# Felis catus Prostaglandin reductase 1 (PTGR1)

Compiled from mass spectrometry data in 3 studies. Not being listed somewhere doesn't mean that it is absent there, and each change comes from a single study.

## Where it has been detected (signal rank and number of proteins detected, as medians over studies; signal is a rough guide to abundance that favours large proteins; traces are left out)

- oocytes — #130 of 3200 (1 study)
- adipose tissue — #99 of 350 (1 study)
- renal cortex — #450 of 2600 (1 study)
- renal medulla — #620 of 2400 (1 study)
- connective tissue — #560 of 1800 (1 study)